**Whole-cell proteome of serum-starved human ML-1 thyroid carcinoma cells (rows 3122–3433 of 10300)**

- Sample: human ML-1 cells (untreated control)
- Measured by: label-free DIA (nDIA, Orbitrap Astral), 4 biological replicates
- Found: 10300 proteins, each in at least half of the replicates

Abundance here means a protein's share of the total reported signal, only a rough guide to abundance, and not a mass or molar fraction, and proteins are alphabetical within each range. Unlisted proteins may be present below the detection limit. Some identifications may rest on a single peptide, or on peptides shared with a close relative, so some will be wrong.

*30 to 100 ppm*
gene	description
AAK1	AP2-associated protein kinase 1
ACP2	Lysosomal acid phosphatase
ADAM17	Disintegrin and metalloproteinase domain-containing protein 17
AGRN	Agrin
AK6	Adenylate kinase isoenzyme 6
AKAP13	A-kinase anchor protein 13
ALG8	Dolichyl pyrophosphate Glc1Man9GlcNAc2 alpha-1,3-glucosyltransferase
ANK3	Ankyrin-3
ANKLE2	Ankyrin repeat and LEM domain-containing protein 2
ANO6	Anoctamin-6
APLP2	Amyloid beta precursor like protein 2
APPL1	DCC-interacting protein 13-alpha
ARFGAP3	ADP-ribosylation factor GTPase-activating protein 3
ARHGAP35	Rho GTPase-activating protein 35
ARHGEF10	Rho guanine nucleotide exchange factor 10
ARID1A	AT-rich interactive domain-containing protein 1A
ARIH1	E3 ubiquitin-protein ligase ARIH1
ARMC8	Armadillo repeat-containing protein 8
ATG16L1	Autophagy-related protein 16-1
AXL	Tyrosine-protein kinase receptor UFO
BRCC3	Lys-63-specific deubiquitinase BRCC36
BRD4	Bromodomain-containing protein 4
CARD19	Caspase recruitment domain-containing protein 19
CARNMT1	Carnosine N-methyltransferase
CARS2	Probable cysteine--tRNA ligase, mitochondrial
CASP8	Caspase-8
CCS	Copper chaperone for superoxide dismutase
CD101	Immunoglobulin superfamily member 2
CDC42BPB	Serine/threonine-protein kinase MRCK beta
CDK7	Cyclin-dependent kinase 7
CEMIP2	Cell surface hyaluronidase CEMIP2
CEND1	Cell cycle exit and neuronal differentiation protein 1
CHD8	Chromodomain-helicase-DNA-binding protein 8
CHID1	Chitinase domain-containing protein 1
CHTF18	Chromosome transmission fidelity protein 18 homolog
CIAO2A	Cytosolic iron-sulfur assembly component 2A
CIAO2B	Cytosolic iron-sulfur assembly component 2B
CLDN4	Claudin-4
CLIP1	CAP-Gly domain-containing linker protein 1
CLPP	ATP-dependent Clp protease proteolytic subunit, mitochondrial
CNPY3	Protein canopy homolog 3
COG7	Conserved oligomeric Golgi complex subunit 7
COIL	Coilin
COMMD10	COMM domain-containing protein 10
COMMD3	COMM domain-containing protein 3
COMMD7	COMM domain-containing protein 7
COMMD8	COMM domain-containing protein 8
CORO7	Coronin-7
COX17	Cytochrome c oxidase copper chaperone
CST3	Cystatin-C
CTR9	RNA polymerase-associated protein CTR9 homolog
DDB2	DNA damage-binding protein 2
DDX20	Probable ATP-dependent RNA helicase DDX20
DDX24	ATP-dependent RNA helicase DDX24
DDX31	ATP-dependent DNA helicase DDX31
DDX52	Probable ATP-dependent RNA helicase DDX52
DDX56	Probable ATP-dependent RNA helicase DDX56
DENR	Density-regulated protein
DHX57	Putative ATP-dependent RNA helicase DHX57
DIMT1	Dimethyladenosine transferase
DNAJC19	Mitochondrial import inner membrane translocase subunit TIM14
DNAJC2	DnaJ homolog subfamily C member 2
DNMBP	Dynamin-binding protein
DNTTIP2	Deoxynucleotidyltransferase terminal-interacting protein 2
DOCK5	Dedicator of cytokinesis protein 5
DSG2	Desmoglein-2
DST	Dystonin
EGLN1	Egl nine homolog 1
EIF4E2	Eukaryotic translation initiation factor 4E type 2
ENDOG	Endonuclease G, mitochondrial
EPN1	Epsin-1
EVA1A	Protein eva-1 homolog A
EXOC1	Exocyst complex component 1
EXOC5	Exocyst complex component 5
EXOC8	Exocyst complex component 8
FAM120C	Constitutive coactivator of PPAR-gamma-like protein 2
FAM136A	Protein FAM136A
FARP1	FERM, ARHGEF and pleckstrin domain-containing protein 1
FASTKD2	FAST kinase domain-containing protein 2, mitochondrial
FAT1	Protocadherin Fat 1
FBLIM1	Filamin-binding LIM protein 1
FBXO22	F-box only protein 22
FBXO7	F-box only protein 7
FCSK	L-fucose kinase
FECH	Ferrochelatase, mitochondrial
FERMT1	Fermitin family homolog 1
FKBP15	FK506-binding protein 15
FMC1	Protein FMC1 homolog
FMR1	Fragile X messenger ribonucleoprotein 1
FRG1	Protein FRG1
FRYL	Protein furry homolog-like
GALNT1	Polypeptide N-acetylgalactosaminyltransferase 1
GBP1	Guanylate-binding protein 1
GCC1	GRIP and coiled-coil domain-containing protein 1
GFM2	Ribosome-releasing factor 2, mitochondrial
GGA2	ADP-ribosylation factor-binding protein GGA2
GGCX	Vitamin K-dependent gamma-carboxylase
GHDC	GH3 domain-containing protein
GOLGA8M	Golgin subfamily A member 8M
GOLT1B	Vesicle transport protein GOT1B
GPKOW	G-patch domain and KOW motifs-containing protein
GPN1	GPN-loop GTPase 1
GPT2	Alanine aminotransferase 2
GSDME	Gasdermin-E
GSK3B	Glycogen synthase kinase-3 beta
GTF3C1	General transcription factor 3C polypeptide 1
GTF3C2	General transcription factor 3C polypeptide 2
GTF3C3	General transcription factor 3C polypeptide 3
GUK1	Guanylate kinase
GUSB	Beta-glucuronidase
HACD2	Very-long-chain (3R)-3-hydroxyacyl-CoA dehydratase 2
HAT1	Histone acetyltransferase type B catalytic subunit
HCCS	Holocytochrome c-type synthase
HDGFL3	Hepatoma-derived growth factor-related protein 3
HDHD2	Haloacid dehalogenase-like hydrolase domain-containing protein 2
HDHD3	Haloacid dehalogenase-like hydrolase domain-containing protein 3
HERC1	Probable E3 ubiquitin-protein ligase HERC1
HIKESHI	Protein Hikeshi
HSF1	Heat shock factor protein 1
IAH1	Isoamyl acetate-hydrolyzing esterase 1 homolog
INTS13	Integrator complex subunit 13
IRF2BPL	Probable E3 ubiquitin-protein ligase IRF2BPL
ITGB3	Integrin beta-3
JMJD6	Bifunctional arginine demethylase and lysyl-hydroxylase JMJD6
KDM2A	Lysine-specific demethylase 2A
KDM3B	Lysine-specific demethylase 3B
KPNA4	Importin subunit alpha-3
LAMTOR2	Ragulator complex protein LAMTOR2
LARP7	La-related protein 7
LCMT1	Leucine carboxyl methyltransferase 1
LIG1	DNA ligase 1
LIG3	DNA ligase 3
LRRC41	Leucine-rich repeat-containing protein 41
LSM14B	Protein LSM14 homolog B
LTV1	Protein LTV1 homolog
LUZP1	Leucine zipper protein 1
LYRM7	Complex III assembly factor LYRM7
MAN1B1	Endoplasmic reticulum mannosyl-oligosaccharide 1,2-alpha-mannosidase
MAP2K3	Dual specificity mitogen-activated protein kinase kinase 3
MAP4K5	Mitogen-activated protein kinase kinase kinase kinase 5
MAPK15	Mitogen-activated protein kinase 15
MAPRE3	Microtubule-associated protein RP/EB family member 3
MARCHF5	E3 ubiquitin-protein ligase MARCHF5
MCAM	Cell surface glycoprotein MUC18
MCAT	Malonyl-CoA-acyl carrier protein transacylase, mitochondrial
MDN1	Midasin
MECP2	Methyl-CpG-binding protein 2
MED1	Mediator of RNA polymerase II transcription subunit 1
MED15	Mediator of RNA polymerase II transcription subunit 15
MEPCE	7SK snRNA methylphosphate capping enzyme
METTL26	Methyltransferase-like 26
MFAP1	Microfibrillar-associated protein 1
MGAT2	Alpha-1,6-mannosyl-glycoprotein 2-beta-N-acetylglucosaminyltransferase
MGMT	Methylated-DNA--protein-cysteine methyltransferase
MGST1	Microsomal glutathione S-transferase 1
MIPEP	Mitochondrial intermediate peptidase
MLLT11	Protein AF1q
MMAB	Corrinoid adenosyltransferase MMAB
MORC2	ATPase MORC2
MRPL2	Large ribosomal subunit protein uL2m
MRPL53	Large ribosomal subunit protein mL53
MRPS26	Small ribosomal subunit protein mS26
MRPS35	Small ribosomal subunit protein mS35
MT-CO1	Cytochrome c oxidase subunit 1
MTHFR	Methylenetetrahydrofolate reductase (NADPH)
MTHFS	5-formyltetrahydrofolate cyclo-ligase
MXRA7	Matrix-remodeling-associated protein 7
MYH11	Myosin-11
NDRG1	Protein NDRG1
NDUFB5	NADH dehydrogenase [ubiquinone] 1 beta subcomplex subunit 5, mitochondrial
NELFA	Negative elongation factor A
NFKB2	Nuclear factor NF-kappa-B p100 subunit
NFYC	Nuclear transcription factor Y subunit gamma
NOB1	RNA-binding protein NOB1
NOL6	Nucleolar protein 6
NOP53	Ribosome biogenesis protein NOP53
NPC1	NPC intracellular cholesterol transporter 1
NRM	Nurim
NUDT4	Diphosphoinositol polyphosphate phosphohydrolase 2
OGFOD1	Prolyl 3-hydroxylase OGFOD1
OTULINL	Inactive ubiquitin thioesterase OTULINL
OVOL2	Transcription factor Ovo-like 2
OXCT1	Succinyl-CoA:3-ketoacid coenzyme A transferase 1, mitochondrial
PAK1IP1	p21-activated protein kinase-interacting protein 1
PARD3	Partitioning defective 3 homolog
PARP14	Protein mono-ADP-ribosyltransferase PARP14
PAXX	Protein PAXX
PCID2	PCI domain-containing protein 2
PCYT1A	Choline-phosphate cytidylyltransferase A
PDLIM2	PDZ and LIM domain protein 2
PHKG2	Phosphorylase b kinase gamma catalytic chain, liver/testis isoform
PHLDB2	Pleckstrin homology-like domain family B member 2
PHOX2B	Paired mesoderm homeobox protein 2B
PIP4P1	Type 1 phosphatidylinositol 4,5-bisphosphate 4-phosphatase
PKN1	Serine/threonine-protein kinase N1
PLCB3	1-phosphatidylinositol 4,5-bisphosphate phosphodiesterase beta-3
PLS1	Plastin-1
PNPLA4	Patatin-like phospholipase domain-containing protein 4
POLR3E	DNA-directed RNA polymerase III subunit RPC5
PPM1A	Protein phosphatase 1A
PPP1R9A	Neurabin-1
PPP1R9B	Neurabin-2
PPP2R5E	Serine/threonine-protein phosphatase 2A 56 kDa regulatory subunit epsilon isoform
PPP6R3	Serine/threonine-protein phosphatase 6 regulatory subunit 3
PREB	Guanine nucleotide-exchange factor SEC12
PRKAB1	5'-AMP-activated protein kinase subunit beta-1
PRORP	Mitochondrial ribonuclease P catalytic subunit
PRPF38B	Pre-mRNA-splicing factor 38B
PSME3IP1	PSME3-interacting protein
PTPRJ	Receptor-type tyrosine-protein phosphatase eta
PUDP	Pseudouridine-5'-phosphatase
PUM3	Pumilio homolog 3
QNG1	Queuosine 5'-phosphate N-glycosylase/hydrolase
RAB22A	Ras-related protein Rab-22A
RANBP17	Ran-binding protein 17
RAPH1	Ras-associated and pleckstrin homology domains-containing protein 1
RBM12B	RNA-binding protein 12B
RBM19	Probable RNA-binding protein 19
RBMS1	RNA-binding motif, single-stranded-interacting protein 1
RCOR3	REST corepressor 3
RELA	Transcription factor p65
RFC1	Replication factor C subunit 1
RFC3	Replication factor C subunit 3
RHBDD2	Rhomboid domain-containing protein 2
RNF2	E3 ubiquitin-protein ligase RING2
RPRD2	Regulation of nuclear pre-mRNA domain-containing protein 2
RPS6KA1	Ribosomal protein S6 kinase alpha-1
RPS6KB1	Ribosomal protein S6 kinase beta-1
RPTOR	Regulatory-associated protein of mTOR
RRP7A	Ribosomal RNA-processing protein 7 homolog A
SAMD9	Sterile alpha motif domain-containing protein 9
SART1	U4/U6.U5 tri-snRNP-associated protein 1
SCARB1	Scavenger receptor class B member 1
SCYL1	N-terminal kinase-like protein
SLC12A4	Solute carrier family 12 member 4
SLC25A20	Mitochondrial carnitine/acylcarnitine carrier protein
SLC26A2	Sulfate transporter
SLC29A1	Equilibrative nucleoside transporter 1
SLC35F6	Solute carrier family 35 member F6
SLC7A1	High affinity cationic amino acid transporter 1
SLFN11	Schlafen family member 11
SLIT1	Slit homolog 1 protein
SMN1	Survival motor neuron protein
SMPD4	Sphingomyelin phosphodiesterase 4
SNX4	Sorting nexin-4
SOAT1	Sterol O-acyltransferase 1
SPAG7	Sperm-associated antigen 7
SPIN1	Spindlin-1
SPNS1	Protein spinster homolog 1
SPTLC2	Serine palmitoyltransferase 2
SRP19	Signal recognition particle 19 kDa protein
STAM2	Signal transducing adapter molecule 2
STAMBP	STAM-binding protein
STAT2	Signal transducer and activator of transcription 2
STX16	Syntaxin-16
SUN1	SUN domain-containing protein 1
SUPT6H	Transcription elongation factor SPT6
SURF6	Surfeit locus protein 6
SYMPK	Symplekin
TAP2	Antigen peptide transporter 2
TBC1D13	TBC1 domain family member 13
TFIP11	Tuftelin-interacting protein 11
THBS1	Thrombospondin-1
THBS3	Thrombospondin-3
THOC1	THO complex subunit 1
TIMM17B	Mitochondrial import inner membrane translocase subunit Tim17-B
TIMM21	Mitochondrial import inner membrane translocase subunit Tim21
TIMM8A	Mitochondrial import inner membrane translocase subunit Tim8 A
TIMP1	Metalloproteinase inhibitor 1
TMED1	Transmembrane emp24 domain-containing protein 1
TMEM165	Putative divalent cation/proton antiporter TMEM165
TMEM192	Transmembrane protein 192
TOE1	Target of EGR1 protein 1
TOM1	Target of Myb1 membrane trafficking protein
TOMM7	Mitochondrial import receptor subunit TOM7 homolog
TOR1A	Torsin-1A
TOX4	TOX high mobility group box family member 4
TRMT1	tRNA (guanine(26)-N(2))-dimethyltransferase
TRMT1L	tRNA (guanine(27)-N(2))-dimethyltransferase
TRMT5	tRNA (guanine(37)-N(1))-methyltransferase
TTC4	Tetratricopeptide repeat protein 4
TXLNG	Gamma-taxilin
TYMP	Thymidine phosphorylase
UBA5	Ubiquitin-like modifier-activating enzyme 5
UBE2Q2	Ubiquitin-conjugating enzyme E2 Q2
UBXN6	UBX domain-containing protein 6
UBXN7	UBX domain-containing protein 7
UNC119B	Protein unc-119 homolog B
UQCRH	Cytochrome b-c1 complex subunit 6, mitochondrial
URM1	Ubiquitin-related modifier 1
USP24	Ubiquitin carboxyl-terminal hydrolase 24
USP4	Ubiquitin carboxyl-terminal hydrolase 4
UTP14A	U3 small nucleolar RNA-associated protein 14 homolog A
VCAN	Versican core protein
VPS11	Vacuolar protein sorting-associated protein 11 homolog
VPS33A	Vacuolar protein sorting-associated protein 33A
VPS52	Vacuolar protein sorting-associated protein 52 homolog
WASHC2A	WASH complex subunit 2A
WDR33	pre-mRNA 3' end processing protein WDR33
WDR44	WD repeat-containing protein 44
WDR55	WD repeat-containing protein 55
WDR74	WD repeat-containing protein 74
XIRP1	Xin actin-binding repeat-containing protein 1
XPNPEP3	Xaa-Pro aminopeptidase 3
YAP1	Transcriptional coactivator YAP1
YLPM1	YLP motif-containing protein 1
YRDC	Threonylcarbamoyl-AMP synthase
YY1	Transcriptional repressor protein YY1
ZC3H7B	Zinc finger CCCH domain-containing protein 7B
ZCCHC3	Zinc finger CCHC domain-containing protein 3
ZNF512	Zinc finger protein 512
ZPR1	Zinc finger protein ZPR1